## Proteins in sucrose-gradient fraction 2 of MNase-digested chromatin from Hmga2-knockout mouse embryonic fibroblasts (1 to 212 of 1916)

Embryonic fibroblasts from Hmga2-knockout mouse embryos were immortalized with SV40. Their nuclei were stripped with detergent, and the chromatin was digested with micrococcal nuclease and sonicated. The soluble material was then separated on a 5–40% sucrose gradient. Fractions were collected from the bottom of the tube, so fraction 2 holds some of the largest, fastest-sedimenting complexes. HMGA2 is a non-histone architectural protein that binds AT-rich DNA through AT-hook motifs and is lacking in these cells.

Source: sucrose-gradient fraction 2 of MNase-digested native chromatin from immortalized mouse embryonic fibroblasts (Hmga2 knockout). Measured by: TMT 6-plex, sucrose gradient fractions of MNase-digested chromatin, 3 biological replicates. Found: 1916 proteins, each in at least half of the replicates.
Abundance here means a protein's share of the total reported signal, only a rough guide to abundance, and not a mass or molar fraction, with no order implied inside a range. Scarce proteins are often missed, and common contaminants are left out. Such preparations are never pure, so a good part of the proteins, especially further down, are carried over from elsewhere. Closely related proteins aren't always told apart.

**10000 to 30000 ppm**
- Ahnak
- Chd4
- Dync1h1
- Hnrnpa2b1

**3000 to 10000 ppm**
- Actg1
- Arid1a
- Arid1b
- Ddx21
- Ddx5
- Dhx15
- Dhx9
- Dnmt1
- Eef1a1
- Eef1d
- Eef1g
- Gatad2a
- H2bc12/H2bc7/H2bc3/…
- H4c1
- Hdac2
- Hnrnpa1
- Hnrnpa3
- Hnrnpc
- Hnrnpd
- Hnrnpl
- Hnrnpr
- Hnrnpu
- Hnrnpul2
- Mta1
- Mta2
- Mtrex
- Ncl
- Pds5b
- Plec
- Prpf8
- Rbbp7
- Rbmxl1
- Rnf213
- Rps3
- Sf3a1
- Sf3a3
- Sf3b1
- Sf3b2
- Sf3b3
- Smarca4
- Smarca5
- Smarcc1
- Smarcc2
- Smarce1
- Smc1a
- Smc2
- Smc3
- Smc4
- Snrnp200
- Stag2
- Syncrip
- Top2a
- Top2b
- Trp53
- U2surp
- Vars1
- Vim

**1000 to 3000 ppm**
- Acin1
- Actl6a
- Adnp
- Alyref/Alyref2
- Anapc7
- Anxa2
- Anxa3
- Atm
- Atp1a1
- Atp5f1a
- Atp5f1b
- Bclaf1
- Bptf
- Bub3
- Canx
- Caprin1
- Cavin1
- Cct3
- Cct6a
- Cct7
- Cct8
- Cdc5l
- Chd3
- Cherp
- Ckap5
- Col1a2
- Cpsf1
- Dctn1
- Dctn2
- Ddx17
- Ddx39a
- Dnajc8
- Dock1
- Dpf2
- Dync1i2
- Dync1li1
- Dync1li2
- Eef1b
- Eef2
- Eftud2
- Eif4a3
- Elmo2
- Eprs1
- FAM120A
- Fip1l1
- Flna
- Flnb
- Gatad2b
- Glud1
- H1-5
- H1f3
- H3c2
- Hcfc1
- Hdac1
- Hist1h2af/Hist1h2ap/Hist1h2ao/…
- Hnrnpa0
- Hnrnpab
- Hnrnpk
- Hnrnpm
- Hspa5
- Hspa8
- Ilf3
- Iqgap1
- Itgb1
- Kars1
- Khdrbs1
- Lrp1
- Macroh2a1
- Matr3
- Mbd2
- Mbd3
- Msn
- Mybbp1a
- Myh9
- Myof
- Ncapd2
- Ncaph
- Nipbl
- Nono
- Npm1
- P4ha1
- Pa2g4
- Pabpc1
- Parp1
- Pds5a
- Phf14
- Plod3
- Pnn
- Polr1a
- Polr2a
- Polr2b
- Prpf19
- Psma1
- Psma7/Psma8
- Puf60
- Rad21
- Raly
- Rbbp4
- Rbm10
- Rbm17
- Rbm5
- Rnps1
- Rpl3
- Rpl5
- Rps11
- Rps13
- Rps18
- Rps19
- Rps2
- Rps3a
- Rps4x
- Rps8
- Rps9
- Ruvbl1
- Ruvbl2
- Safb
- Sap18
- Sf3a2
- Sfpq
- Shmt2
- Sin3a
- Slc25a5
- Smarcb1
- Smarcd1
- Smarcd2
- Smarcd3
- Smchd1
- Snd1
- Snrpa1
- Snrpb2
- Snrpd2
- Son
- Srcap
- Srrm2
- Ssrp1
- Stag1
- Sugp1
- Supt16h
- Sympk
- Tcerg1
- Tcf20
- Tfrc
- Thoc2
- Thrap3
- Trim28
- Tuba1a/Tuba3a
- Tubb4b/Tubb4a
- Vcp
- Wapl
- Wdr33
- Zcchc8

Large multiprotein machines stand out, including cohesin (Smc1a, Smc3, Pds5b), the NuRD remodeler (Chd4, Mta1, Mta2, Rbbp7), SWI/SNF (Smarca4, Smarcc1, Smarcc2, Arid1a) and U2 snRNP splicing factors (Sf3b1, Sf3a1, Sf3b3). Cytoplasmic and extracellular proteins such as dynein heavy chain and fibronectin show that this fraction is crude and not pure chromatin. The prominent p53 is expected in SV40-immortalized cells, because large T antigen binds and stabilizes it.